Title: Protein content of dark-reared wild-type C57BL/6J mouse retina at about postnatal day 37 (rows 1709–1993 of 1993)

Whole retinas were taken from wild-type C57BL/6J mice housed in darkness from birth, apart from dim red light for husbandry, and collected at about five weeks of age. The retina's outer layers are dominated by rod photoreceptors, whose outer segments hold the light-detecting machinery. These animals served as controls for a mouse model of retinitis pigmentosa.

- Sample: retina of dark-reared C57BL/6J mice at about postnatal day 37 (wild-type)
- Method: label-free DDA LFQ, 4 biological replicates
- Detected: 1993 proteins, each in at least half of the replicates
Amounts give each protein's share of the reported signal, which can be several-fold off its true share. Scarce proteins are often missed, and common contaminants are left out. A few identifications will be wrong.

- Eml2 (Echinoderm microtubule-associated protein-like 2) [Q7TNG5]: 34 ppm, detected in 3 of 4
- Rps2 (Small ribosomal subunit protein uS5) [P25444]: 34 ppm, detected in 2 of 4
- Ncln (BOS complex subunit NCLN) [Q8VCM8]: 34 ppm, detected in 3 of 4
- Sart1 (U4/U6.U5 tri-snRNP-associated protein 1) [Q9Z315]: 34 ppm, detected in 3 of 4
- Pde1b (Dual specificity calcium/calmodulin-dependent 3',5'-cyclic nucleotide phosphodiesterase 1B) [Q01065]: 34 ppm, detected in 3 of 4
- Chordc1 (Cysteine and histidine-rich domain-containing protein 1) [Q9D1P4]: 33 ppm
- Ssbp1 (Single-stranded DNA-binding protein, mitochondrial) [Q9CYR0]: 33 ppm
- Nid1 (Nidogen-1) [P10493]: 33 ppm, detected in 3 of 4
- Lpgat1 (Acyl-CoA:lysophosphatidylglycerol acyltransferase 1) [Q91YX5]: 33 ppm
- Ampd2 (AMP deaminase 2) [Q9DBT5]: 33 ppm, detected in 3 of 4
- Emb (Embigin) [P21995]: 33 ppm, detected in 3 of 4
- Scgb2b7 (ABPBG7) [D3YYY1]: 33 ppm, detected in 2 of 4
- Crygn (Gamma-crystallin N) [Q8VHL5]: 33 ppm, detected in 2 of 4
- Bbs9 (Protein PTHB1) [Q811G0]: 33 ppm
- Pccb (Propionyl-CoA carboxylase beta chain, mitochondrial) [Q99MN9]: 33 ppm
- Ak2 (Adenylate kinase 2, mitochondrial) [Q9WTP6]: 33 ppm, detected in 2 of 4
- Cdc73 (Parafibromin) [Q8JZM7]: 33 ppm
- Stard10 (START domain-containing protein 10) [E9PVP0]: 33 ppm, detected in 2 of 4
- G3bp1 (Ras GTPase-activating protein-binding protein 1) [P97855]: 33 ppm
- Ate1 (Arginyl-tRNA--protein transferase 1) [Q9Z2A5]: 33 ppm
- Itsn1 (Intersectin-1) [Q9Z0R4]: 33 ppm
- Hook3 (Protein Hook homolog 3) [Q8BUK6]: 33 ppm
- Ppp6r3 (Serine/threonine-protein phosphatase 6 regulatory subunit 3) [Q922D4]: 33 ppm
- Pacs1 (Phosphofurin acidic cluster sorting protein 1) [Q8K212]: 32 ppm
- Usp39 (Ubiquitin carboxyl-terminal hydrolase 39) [Q3TIX9]: 32 ppm
- Igbp1 (Immunoglobulin-binding protein 1) [Q61249]: 32 ppm
- Nelfb (Negative elongation factor B) [Q8C4Y3]: 32 ppm
- Psma2 (Proteasome subunit alpha type-2) [P49722]: 32 ppm, detected in 2 of 4
- Ylpm1 (YLP motif-containing protein 1) [D3YWX2]: 32 ppm
- Gns (N-acetylglucosamine-6-sulfatase) [Q8BFR4]: 32 ppm
- Git1 (ARF GTPase-activating protein GIT1) [Q68FF6]: 31 ppm, detected in 3 of 4
- Cnot1 (CCR4-NOT transcription complex subunit 1) [Q6ZQ08]: 31 ppm
- Snx27 (Sorting nexin-27) [Q3UHD6]: 31 ppm, detected in 2 of 4
- Paf1 (RNA polymerase II-associated factor 1 homolog) [Q8K2T8]: 31 ppm, detected in 3 of 4
- Scamp3 (Secretory carrier-associated membrane protein 3) [O35609]: 31 ppm, detected in 3 of 4
- Bola2 (BolA-like protein 2) [Q8BGS2]: 31 ppm, detected in 2 of 4
- Pycr2 (Pyrroline-5-carboxylate reductase 2) [Q922Q4]: 31 ppm, detected in 2 of 4
- Phc2 (Polyhomeotic-like protein 2) [Q9QWH1]: 30 ppm
- Hpcal4 (Hippocalcin-like protein 4) [Q8BGZ1]: 30 ppm, detected in 2 of 4
- Nlgn2 (Neuroligin-2) [Q69ZK9]: 30 ppm, detected in 2 of 4
- Echdc1 (Ethylmalonyl-CoA decarboxylase) [Q9D9V3]: 30 ppm, detected in 3 of 4
- Tmx4 (Thioredoxin-related transmembrane protein 4) [Q8C0L0]: 30 ppm, detected in 2 of 4
- Sbds (Ribosome maturation protein SBDS) [P70122]: 30 ppm, detected in 2 of 4
- Sh3bgrl2 (SH3 domain-binding glutamic acid-rich-like protein 2) [Q8BG73]: 30 ppm, detected in 2 of 4
- Pck2 (Phosphoenolpyruvate carboxykinase [GTP], mitochondrial) [Q8BH04]: 30 ppm
- Smarcd1 (SWI/SNF-related matrix-associated actin-dependent regulator of chromatin subfamily D member 1) [Q61466]: 30 ppm, detected in 3 of 4
- Htra2 (Serine protease HTRA2, mitochondrial) [Q9JIY5]: 30 ppm, detected in 2 of 4
- Mug1 (Murinoglobulin-1) [P28665]: 30 ppm, detected in 3 of 4
- Bsn (Protein bassoon) [O88737]: 30 ppm
- Coa7 (Cytochrome c oxidase assembly factor 7) [Q921H9]: 30 ppm, detected in 3 of 4
- Plec (Plectin) [Q9QXS1]: 30 ppm
- Nudt2 (Bis(5'-nucleosyl)-tetraphosphatase [asymmetrical]) [P56380]: 29 ppm, detected in 3 of 4
- Hdac1 (Histone deacetylase 1) [O09106]: 29 ppm, detected in 2 of 4
- Mtx1 (Metaxin-1) [P47802]: 29 ppm, detected in 3 of 4
- Eml3 (Echinoderm microtubule-associated protein-like 3) [Q8VC03]: 29 ppm, detected in 3 of 4
- Prepl (Prolyl endopeptidase-like) [Q8C167]: 29 ppm, detected in 2 of 4
- Arfgef2 (Brefeldin A-inhibited guanine nucleotide-exchange protein 2) [A2A5R2]: 29 ppm, detected in 3 of 4
- Dis3 (Exosome complex exonuclease RRP44) [Q9CSH3]: 29 ppm
- Dlgap4 (Disks large-associated protein 4) [B1AZP2]: 29 ppm, detected in 3 of 4
- Eif4g1 (Eukaryotic translation initiation factor 4 gamma 1) [Q6NZJ6]: 29 ppm
- Dclk1 (Serine/threonine-protein kinase DCLK1) [Q9JLM8]: 29 ppm
- Myo18a (Unconventional myosin-XVIIIa) [Q9JMH9]: 28 ppm, detected in 3 of 4
- Adpgk (ADP-dependent glucokinase) [Q8VDL4]: 28 ppm, detected in 2 of 4
- Cat (Catalase) [P24270]: 28 ppm, detected in 3 of 4
- Rps24 (Small ribosomal subunit protein eS24) [P62849]: 28 ppm, detected in 2 of 4
- Oplah (5-oxoprolinase) [Q8K010]: 28 ppm, detected in 3 of 4
- Mtor (Serine/threonine-protein kinase mTOR) [Q9JLN9]: 28 ppm
- Atp8a2 (Phospholipid-transporting ATPase IB) [P98200]: 28 ppm, detected in 3 of 4
- Marcksl1 (MARCKS-related protein) [P28667]: 28 ppm, detected in 2 of 4
- M6pr (Cation-dependent mannose-6-phosphate receptor) [P24668]: 28 ppm, detected in 2 of 4
- Akap12 (A-kinase anchor protein 12) [Q9WTQ5]: 27 ppm
- Abcb7 (Iron-sulfur clusters transporter ABCB7, mitochondrial) [Q61102]: 27 ppm, detected in 2 of 4
- Plcb4 (Phosphoinositide phospholipase C) [Q91UZ1]: 27 ppm
- Actr10 (Actin-related protein 10) [Q9QZB7]: 27 ppm, detected in 3 of 4
- Acaca (Acetyl-CoA carboxylase 1) [Q5SWU9]: 27 ppm, detected in 3 of 4
- Mgll (Monoglyceride lipase) [O35678]: 27 ppm
- Tjp2 (Tight junction protein 2) [Q9Z0U1]: 27 ppm
- Gnai1 (Guanine nucleotide-binding protein G(i) subunit alpha-1) [B2RSH2]: 27 ppm, detected in 3 of 4
- Prpf31 (U4/U6 small nuclear ribonucleoprotein Prp31) [Q8CCF0]: 27 ppm, detected in 2 of 4
- Plcd1 (1-phosphatidylinositol 4,5-bisphosphate phosphodiesterase delta-1) [Q8R3B1]: 27 ppm, detected in 3 of 4
- Rps6ka5 (Ribosomal protein S6 kinase alpha-5) [Q8C050]: 27 ppm
- Cryga (Gamma-crystallin A) [P04345]: 27 ppm, detected in 2 of 4
- Bles03 (UPF0696 protein C11orf68 homolog) [Q8VD62]: 27 ppm, detected in 2 of 4
- Stat1 (Signal transducer and activator of transcription 1) [P42225]: 26 ppm, detected in 3 of 4
- Pdcd6 (Programmed cell death protein 6) [P12815]: 26 ppm, detected in 2 of 4
- Aimp2 (Aminoacyl tRNA synthase complex-interacting multifunctional protein 2) [Q8R010]: 26 ppm, detected in 3 of 4
- Wasf3 (Actin-binding protein WASF3) [Q8VHI6]: 26 ppm, detected in 2 of 4
- Ahsa1 (Activator of 90 kDa heat shock protein ATPase homolog 1) [Q8BK64]: 26 ppm, detected in 2 of 4
- Pepd (Xaa-Pro dipeptidase) [Q11136]: 26 ppm, detected in 3 of 4
- Sorbs2 (Sorbin and SH3 domain-containing protein 2) [Q3UTJ2]: 26 ppm, detected in 2 of 4
- Gucy1a1 (Guanylate cyclase soluble subunit alpha-1) [Q9ERL9]: 25 ppm, detected in 3 of 4
- Ublcp1 (Ubiquitin-like domain-containing CTD phosphatase 1) [Q8BGR9]: 25 ppm, detected in 3 of 4
- Ctnnbl1 (Beta-catenin-like protein 1) [Q9CWL8]: 25 ppm, detected in 3 of 4
- Nxnl1 (Nucleoredoxin-like protein 1) [Q8VC33]: 25 ppm
- Polr2d (DNA-directed RNA polymerase II subunit RPB4) [Q9D7M8]: 25 ppm, detected in 3 of 4
- Thoc2 (THO complex subunit 2) [B1AZI6]: 25 ppm, detected in 3 of 4
- Rmdn3 (Regulator of microtubule dynamics protein 3) [Q3UJU9]: 25 ppm, detected in 2 of 4
- Fnta (Protein farnesyltransferase/geranylgeranyltransferase type-1 subunit alpha) [Q61239]: 25 ppm, detected in 2 of 4
- Arvcf (Splicing regulator ARVCF) [P98203]: 25 ppm
- Hook1 (Protein Hook homolog 1) [Q8BIL5]: 25 ppm, detected in 3 of 4
- Mfap1b/Mfap1a (Microfibrillar-associated protein 1B) [C0HKD9]: 25 ppm, detected in 2 of 4
- Vwa5a (von Willebrand factor A domain-containing protein 5A) [Q99KC8]: 25 ppm
- Lap3 (Cytosol aminopeptidase) [Q9CPY7]: 24 ppm, detected in 2 of 4
- Slc8a1 (Sodium/calcium exchanger 1) [P70414]: 24 ppm, detected in 3 of 4
- Bpgm (Bisphosphoglycerate mutase) [P15327]: 24 ppm, detected in 2 of 4
- Ube2k (Ubiquitin-conjugating enzyme E2 K) [P61087]: 24 ppm, detected in 2 of 4
- Smarcb1 (SWI/SNF-related matrix-associated actin-dependent regulator of chromatin subfamily B member 1) [Q9Z0H3]: 24 ppm, detected in 2 of 4
- Arhgef7 (Rho guanine nucleotide exchange factor 7) [Q9ES28]: 24 ppm, detected in 3 of 4
- Tiprl (TIP41-like protein) [Q8BH58]: 24 ppm, detected in 2 of 4
- Polr2h (DNA-directed RNA polymerases I, II, and III subunit RPABC3) [Q923G2]: 24 ppm, detected in 2 of 4
- Stxbp5 (Syntaxin-binding protein 5) [Q8K400]: 24 ppm, detected in 2 of 4
- Svip (Small VCP/p97-interacting protein) [Q3UZP4]: 24 ppm, detected in 2 of 4
- Grb2 (Growth factor receptor-bound protein 2) [Q60631]: 24 ppm, detected in 2 of 4
- Esrrb (Steroid hormone receptor ERR2) [Q61539]: 23 ppm
- Gabpa (GA-binding protein alpha chain) [Q00422]: 23 ppm, detected in 2 of 4
- Stx7 (Syntaxin-7) [O70439]: 23 ppm, detected in 2 of 4
- Ubl4a (Ubiquitin-like protein 4A) [P21126]: 23 ppm
- Akap8 (A-kinase anchor protein 8) [Q9DBR0]: 23 ppm, detected in 2 of 4
- Cherp (Calcium homeostasis endoplasmic reticulum protein) [Q8CGZ0]: 23 ppm, detected in 2 of 4
- Kmt5c (Histone-lysine N-methyltransferase KMT5C) [Q6Q783]: 23 ppm, detected in 3 of 4
- Fkbp5 (Peptidyl-prolyl cis-trans isomerase FKBP5) [Q64378]: 23 ppm, detected in 2 of 4
- Cap2 (Adenylyl cyclase-associated protein 2) [Q9CYT6]: 23 ppm, detected in 2 of 4
- Fundc2 (FUN14 domain-containing protein 2) [Q9D6K8]: 23 ppm, detected in 2 of 4
- Hspb1 (Heat shock protein beta-1) [P14602]: 23 ppm, detected in 2 of 4
- Ces1c (Carboxylesterase 1C) [P23953]: 23 ppm, detected in 2 of 4
- Dynlt3 (Dynein light chain Tctex-type 3) [P56387]: 22 ppm, detected in 2 of 4
- Vta1 (Vacuolar protein sorting-associated protein VTA1 homolog) [Q9CR26]: 22 ppm, detected in 2 of 4
- Ggt7 (Glutathione hydrolase 7) [Q99JP7]: 22 ppm, detected in 2 of 4
- Ankrd33b (Ankyrin repeat domain-containing protein 33B) [Q3U0L2]: 22 ppm, detected in 2 of 4
- Atad3a (ATPase family AAA domain-containing protein 3A) [Q925I1]: 22 ppm, detected in 2 of 4
- Dcun1d2 (DCN1-like protein 2) [Q8BZJ7]: 22 ppm, detected in 2 of 4
- Ppm1g (Protein phosphatase 1G) [Q61074]: 22 ppm, detected in 2 of 4
- Cad (Multifunctional protein CAD) [B2RQC6]: 22 ppm, detected in 3 of 4
- Efhd2 (EF-hand domain-containing protein D2) [Q9D8Y0]: 22 ppm, detected in 2 of 4
- Nt5c (5'(3')-deoxyribonucleotidase, cytosolic type) [Q9JM14]: 22 ppm, detected in 2 of 4
- Nploc4 (Nuclear protein localization protein 4 homolog) [P60670]: 22 ppm
- Ap1s2 (AP-1 complex subunit sigma-2) [Q9DB50]: 22 ppm, detected in 2 of 4
- Nxf1 (Nuclear RNA export factor 1) [Q99JX7]: 21 ppm
- Smchd1 (Structural maintenance of chromosomes flexible hinge domain-containing protein 1) [Q6P5D8]: 21 ppm, detected in 3 of 4
- Cfap20 (Cilia- and flagella-associated protein 20) [Q8BTU1]: 21 ppm, detected in 2 of 4
- Prpf4 (U4/U6 small nuclear ribonucleoprotein Prp4) [Q9DAW6]: 21 ppm, detected in 2 of 4
- Atad2b (ATPase family, AAA domain containing 2B) [E9Q166]: 21 ppm, detected in 2 of 4
- Msh2 (DNA mismatch repair protein Msh2) [P43247]: 21 ppm
- Terf2ip (Telomeric repeat-binding factor 2-interacting protein 1) [Q91VL8]: 21 ppm, detected in 2 of 4
- Prrc2c (Protein PRRC2C) [Q3TLH4]: 21 ppm, detected in 2 of 4
- Sh3glb1 (Endophilin-B1) [Q9JK48]: 21 ppm, detected in 3 of 4
- Stag2 (Cohesin subunit SA-2) [O35638]: 20 ppm, detected in 2 of 4
- C3 (Complement C3) [P01027]: 20 ppm, detected in 3 of 4
- Ndrg4 (Protein NDRG4) [Q8BTG7]: 20 ppm, detected in 2 of 4
- Mdm1 (Nuclear protein MDM1) [Q9D067]: 20 ppm, detected in 2 of 4
- Mthfd1l (Monofunctional C1-tetrahydrofolate synthase, mitochondrial) [Q3V3R1]: 20 ppm, detected in 2 of 4
- Crlf3 (Cytokine receptor-like factor 3) [Q9Z2L7]: 20 ppm, detected in 2 of 4
- Srsf11 (Serine and arginine-rich splicing factor 11) [Q3UIX4]: 20 ppm, detected in 2 of 4
- Cggbp1 (CGG triplet repeat-binding protein 1) [Q8BHG9]: 20 ppm, detected in 2 of 4
- Eif3h (Eukaryotic translation initiation factor 3 subunit H) [Q91WK2]: 19 ppm, detected in 2 of 4
- Agrn (Agrin) [A2ASQ1]: 19 ppm
- Rab35 (Ras-related protein Rab-35) [Q6PHN9]: 19 ppm, detected in 2 of 4
- Ubap2l (Ubiquitin-associated protein 2-like) [Q80X50]: 19 ppm, detected in 2 of 4
- Rab39b (Ras-related protein Rab-39B) [Q8BHC1]: 19 ppm, detected in 2 of 4
- Taf15 (TAF15 RNA polymerase II, TATA box binding protein (TBP)-associated factor) [Q8BQ46]: 19 ppm, detected in 2 of 4
- Fn3k (Fructosamine-3-kinase) [Q9ER35]: 19 ppm, detected in 2 of 4
- Pdxdc1 (Pyridoxal-dependent decarboxylase domain-containing protein 1) [Q99K01]: 19 ppm, detected in 2 of 4
- Dguok (Deoxyguanosine kinase, mitochondrial) [Q9QX60]: 19 ppm, detected in 2 of 4
- Ddx21 (Nucleolar RNA helicase 2) [Q9JIK5]: 19 ppm, detected in 2 of 4
- Kif21a (Kinesin-like protein KIF21A) [Q9QXL2]: 19 ppm, detected in 2 of 4
- Ppil4 (Peptidyl-prolyl cis-trans isomerase-like 4) [Q9CXG3]: 19 ppm, detected in 2 of 4
- Srpk2 (SRSF protein kinase 2) [O54781]: 18 ppm, detected in 2 of 4
- Xpo5 (Exportin-5) [Q924C1]: 18 ppm, detected in 2 of 4
- Phax (Phosphorylated adapter RNA export protein) [Q9JJT9]: 18 ppm, detected in 3 of 4
- Klhl36 (Kelch-like protein 36) [Q8R124]: 18 ppm, detected in 2 of 4
- Camk2a (Calcium/calmodulin-dependent protein kinase type II subunit alpha) [P11798]: 18 ppm, detected in 2 of 4
- Dkc1 (H/ACA ribonucleoprotein complex subunit DKC1) [Q9ESX5]: 18 ppm
- Prkcb (Protein kinase C beta type) [P68404]: 18 ppm, detected in 2 of 4
- Rp1l1 (Retinitis pigmentosa 1-like 1 protein) [Q8CGM2]: 18 ppm, detected in 3 of 4
- Emc1 (ER membrane protein complex subunit 1) [Q8C7X2]: 18 ppm, detected in 2 of 4
- Ssr4 (Translocon-associated protein subunit delta) [Q62186]: 18 ppm, detected in 2 of 4
- Snx5 (Sorting nexin-5) [Q9D8U8]: 18 ppm, detected in 2 of 4
- Rrbp1 (Ribosome-binding protein 1) [Q99PL5]: 17 ppm, detected in 2 of 4
- Gale (UDP-glucose 4-epimerase) [Q8R059]: 17 ppm, detected in 2 of 4
- Gpalpp1 (GPALPP motifs-containing protein 1) [Q69ZC8]: 17 ppm, detected in 2 of 4
- Nudt5 (ADP-sugar pyrophosphatase) [Q9JKX6]: 17 ppm, detected in 2 of 4
- Ogt (UDP-N-acetylglucosamine--peptide N-acetylglucosaminyltransferase 110 kDa subunit) [Q8CGY8]: 17 ppm, detected in 2 of 4
- Pygl (Glycogen phosphorylase, liver form) [Q9ET01]: 17 ppm, detected in 2 of 4
- Emd (Emerin) [O08579]: 17 ppm, detected in 2 of 4
- Xrcc6 (X-ray repair cross-complementing protein 6) [P23475]: 17 ppm, detected in 2 of 4
- Drg1 (Developmentally-regulated GTP-binding protein 1) [P32233]: 17 ppm, detected in 2 of 4
- Crip2 (Cysteine-rich protein 2) [Q9DCT8]: 17 ppm, detected in 2 of 4
- Mfn2 (Mitofusin-2) [Q80U63]: 17 ppm, detected in 2 of 4
- Arhgef9 (Rho guanine nucleotide exchange factor 9) [Q3UTH8]: 17 ppm, detected in 3 of 4
- Nipsnap3b (Protein NipSnap homolog 3B) [Q9CQE1]: 16 ppm, detected in 2 of 4
- Cryl1 (Lambda-crystallin homolog) [Q99KP3]: 16 ppm, detected in 2 of 4
- Gstz1 (Maleylacetoacetate isomerase) [Q9WVL0]: 16 ppm, detected in 2 of 4
- Nup62 (Nuclear pore glycoprotein p62) [Q63850]: 16 ppm, detected in 2 of 4
- Fyco1 (FYVE and coiled-coil domain-containing protein 1) [Q8VDC1]: 16 ppm, detected in 2 of 4
- Vps26a (Vacuolar protein sorting-associated protein 26A) [P40336]: 16 ppm, detected in 2 of 4
- Tbl2 (Transducin beta-like protein 2) [Q9R099]: 16 ppm, detected in 2 of 4
- Prune1 (Exopolyphosphatase PRUNE1) [Q8BIW1]: 16 ppm, detected in 3 of 4
- Abcf1 (ATP-binding cassette sub-family F member 1) [Q6P542]: 16 ppm, detected in 2 of 4
- Ppt1 (Palmitoyl-protein thioesterase 1) [O88531]: 15 ppm, detected in 2 of 4
- Eif2b5 (Translation initiation factor eIF2B subunit epsilon) [Q8CHW4]: 15 ppm, detected in 2 of 4
- Phyhip (Phytanoyl-CoA hydroxylase-interacting protein) [Q8K0S0]: 15 ppm, detected in 2 of 4
- Tsfm (Elongation factor Ts, mitochondrial) [Q9CZR8]: 15 ppm, detected in 2 of 4
- Eea1 (Early endosome antigen 1) [Q8BL66]: 15 ppm, detected in 2 of 4
- Gad2 (Glutamate decarboxylase 2) [P48320]: 15 ppm, detected in 2 of 4
- Engase (Cytosolic endo-beta-N-acetylglucosaminidase) [Q8BX80]: 15 ppm, detected in 2 of 4
- Sugp2 (SURP and G-patch domain-containing protein 2) [Q8CH09]: 15 ppm, detected in 2 of 4
- Lrba (Lipopolysaccharide-responsive and beige-like anchor protein) [Q9ESE1]: 15 ppm, detected in 2 of 4
- Slc4a3 (Anion exchange protein 3) [P16283]: 15 ppm, detected in 2 of 4
- Prkacb (cAMP-dependent protein kinase catalytic subunit beta) [P68181]: 15 ppm, detected in 2 of 4
- Tle2 (Transducin-like enhancer protein 2) [Q9WVB2]: 15 ppm, detected in 2 of 4
- Lrit1 (Leucine-rich repeat, immunoglobulin-like domain and transmembrane domain-containing protein 1) [Q8K099]: 15 ppm, detected in 2 of 4
- Bcas2 (Pre-mRNA-splicing factor SPF27) [Q9D287]: 15 ppm, detected in 2 of 4
- Mob1b/Mob1a (MOB kinase activator 1B) [Q8BPB0]: 14 ppm, detected in 2 of 4
- Traf3ip3 (TRAF3-interacting JNK-activating modulator) [Q8C0G2]: 14 ppm, detected in 2 of 4
- Ccdc177 (Coiled-coil domain-containing protein 177) [Q3UHB8]: 14 ppm, detected in 2 of 4
- Creld1 (Protein disulfide isomerase Creld1) [Q91XD7]: 14 ppm, detected in 2 of 4
- Pbdc1 (Protein PBDC1) [Q9D0B6]: 14 ppm, detected in 2 of 4
- Rpl14 (Large ribosomal subunit protein eL14) [Q9CR57]: 14 ppm, detected in 2 of 4
- Afdn (Afadin) [Q9QZQ1]: 14 ppm, detected in 2 of 4
- Rit2 (GTP-binding protein Rit2) [P70425]: 14 ppm, detected in 2 of 4
- Dctn5 (Dynactin subunit 5) [Q9QZB9]: 14 ppm, detected in 2 of 4
- Clasp1 (CLIP-associating protein 1) [Q80TV8]: 14 ppm, detected in 2 of 4
- Mff (Mitochondrial fission factor) [Q6PCP5]: 14 ppm, detected in 2 of 4
- Gnl1 (Guanine nucleotide-binding protein-like 1) [P36916]: 14 ppm, detected in 2 of 4
- Gatd1 (Glutamine amidotransferase-like class 1 domain-containing protein 1) [Q8BFQ8]: 13 ppm, detected in 2 of 4
- Arih2 (E3 ubiquitin-protein ligase ARIH2) [Q9Z1K6]: 13 ppm, detected in 2 of 4
- Smarca2 (SWI/SNF-related matrix-associated actin-dependent regulator of chromatin subfamily A member 2) [Q6DIC0]: 13 ppm, detected in 2 of 4
- Anxa4 (Annexin A4) [P97429]: 13 ppm, detected in 2 of 4
- Rpa1 (Replication protein A 70 kDa DNA-binding subunit) [Q8VEE4]: 13 ppm, detected in 2 of 4
- Gsk3a (Glycogen synthase kinase-3 alpha) [Q2NL51]: 13 ppm, detected in 2 of 4
- Rnf14 (E3 ubiquitin-protein ligase RNF14) [Q9JI90]: 13 ppm, detected in 2 of 4
- Arl1 (ADP-ribosylation factor-like protein 1) [P61211]: 13 ppm, detected in 2 of 4
- Elp1 (Elongator complex protein 1) [Q7TT37]: 13 ppm, detected in 2 of 4
- Fmr1 (Fragile X messenger ribonucleoprotein 1) [P35922]: 13 ppm, detected in 2 of 4
- Scaf8 (SR-related and CTD-associated factor 8) [Q6DID3]: 12 ppm, detected in 2 of 4
- Rprd1a (Regulation of nuclear pre-mRNA domain-containing protein 1A) [Q8VDS4]: 12 ppm, detected in 2 of 4
- Zbtb8os (Protein archease) [Q505B7]: 12 ppm, detected in 2 of 4
- Top1 (DNA topoisomerase 1) [Q04750]: 12 ppm, detected in 2 of 4
- Samd11 (Sterile alpha motif domain-containing protein 11) [Q1RNF8]: 12 ppm, detected in 2 of 4
- Ube2o ((E3-independent) E2 ubiquitin-conjugating enzyme UBE2O) [Q6ZPJ3]: 12 ppm, detected in 2 of 4
- Champ1 (Chromosome alignment-maintaining phosphoprotein 1) [Q8K327]: 12 ppm, detected in 2 of 4
- Gcn1 (Stalled ribosome sensor GCN1) [E9PVA8]: 12 ppm, detected in 3 of 4
- Ubxn4 (UBX domain-containing protein 4) [Q8VCH8]: 12 ppm, detected in 2 of 4
- Pigg (Phosphatidylinositol glycan anchor biosynthesis, class G) [D3Z3Y1]: 12 ppm, detected in 3 of 4
- Phgdh (D-3-phosphoglycerate dehydrogenase) [Q61753]: 12 ppm, detected in 2 of 4
- Tln1 (Talin-1) [P26039]: 11 ppm, detected in 2 of 4
- Dido1 (Death-inducer obliterator 1) [Q8C9B9]: 11 ppm, detected in 2 of 4
- Pef1 (Peflin) [Q8BFY6]: 11 ppm, detected in 2 of 4
- Lamb2 (Laminin subunit beta-2) [Q61292]: 11 ppm, detected in 2 of 4
- Nanp (N-acylneuraminate-9-phosphatase) [Q9CPT3]: 11 ppm, detected in 3 of 4
- Them4 (Acyl-coenzyme A thioesterase THEM4) [Q3UUI3]: 11 ppm, detected in 2 of 4
- Ano2 (Anoctamin-2) [Q8CFW1]: 11 ppm, detected in 2 of 4
- Sorbs1 (Sorbin and SH3 domain-containing protein 1) [Q62417]: 11 ppm, detected in 2 of 4
- Thoc3 (THO complex subunit 3) [Q8VE80]: 11 ppm, detected in 2 of 4
- Pdzd8 (PDZ domain-containing protein 8) [B9EJ80]: 11 ppm, detected in 3 of 4
- Coro7 (Coronin-7) [Q9D2V7]: 11 ppm, detected in 2 of 4
- Alcam (CD166 antigen) [Q61490]: 11 ppm, detected in 2 of 4
- Cpne1 (Copine-1) [Q8C166]: 11 ppm, detected in 2 of 4
- Arfgef1 (Brefeldin A-inhibited guanine nucleotide-exchange protein 1) [G3X9K3]: 10 ppm, detected in 2 of 4
- Prpf40a (Pre-mRNA-processing factor 40 homolog A) [Q9R1C7]: 10 ppm, detected in 2 of 4
- Relch (RAB11-binding protein RELCH) [Q148V7]: 10 ppm, detected in 2 of 4
- Mia3 (Transport and Golgi organization protein 1 homolog) [Q8BI84]: 10 ppm, detected in 2 of 4
- Vtn (Vitronectin) [P29788]: 9.9 ppm, detected in 2 of 4
- Usp47 (Ubiquitin carboxyl-terminal hydrolase 47) [Q8BY87]: 9.9 ppm, detected in 2 of 4
- Atl1 (Atlastin-1) [Q8BH66]: 9.8 ppm, detected in 2 of 4
- Oxsr1 (Serine/threonine-protein kinase OSR1) [Q6P9R2]: 9.8 ppm, detected in 2 of 4
- Apip (Methylthioribulose-1-phosphate dehydratase) [Q9WVQ5]: 9.8 ppm, detected in 2 of 4
- Kdm3b (Lysine-specific demethylase 3B) [Q6ZPY7]: 9.2 ppm, detected in 2 of 4
- Ank1 (Ankyrin-1) [Q02357]: 9.1 ppm, detected in 2 of 4
- Iah1 (Isoamyl acetate-hydrolyzing esterase 1 homolog) [Q9DB29]: 9 ppm, detected in 2 of 4
- Stx16 (Syntaxin-16) [Q8BVI5]: 9 ppm, detected in 2 of 4
- Vps45 (Vacuolar protein sorting-associated protein 45) [P97390]: 8.7 ppm, detected in 2 of 4
- Atg7 (Ubiquitin-like modifier-activating enzyme ATG7) [Q9D906]: 8.7 ppm, detected in 2 of 4
- Inpp4a (Inositol polyphosphate-4-phosphatase type I A) [Q9EPW0]: 8.6 ppm, detected in 2 of 4
- Eci2 (Enoyl-CoA delta isomerase 2) [Q9WUR2]: 8.5 ppm, detected in 2 of 4
- Ttc7b (Tetratricopeptide repeat protein 7B) [E9Q6P5]: 7.7 ppm, detected in 2 of 4
- Ca1 (Carbonic anhydrase 1) [P13634]: 7.7 ppm, detected in 2 of 4
- Gtf2e1 (General transcription factor IIE subunit 1) [Q9D0D5]: 7.1 ppm, detected in 2 of 4
- Ppp2r5c (Serine/threonine-protein phosphatase 2A 56 kDa regulatory subunit gamma isoform) [Q60996]: 6.6 ppm, detected in 2 of 4
- Metap1 (Methionine aminopeptidase 1) [Q8BP48]: 5.4 ppm, detected in 2 of 4
- Scrib (Protein scribble homolog) [Q80U72]: 5.3 ppm, detected in 2 of 4
- Pnma8b (PNMA family member 8B) [G3X9N3]: 5.1 ppm, detected in 2 of 4
- Ephb2 (Ephrin type-B receptor 2) [P54763]: 5.1 ppm, detected in 2 of 4
- Inpp4b (Type II inositol 3,4-bisphosphate 4-phosphatase) [Q6P1Y8]: 4.6 ppm, detected in 2 of 4
- Maz (Myc-associated zinc finger protein) [P56671]: 3.4 ppm, detected in 2 of 4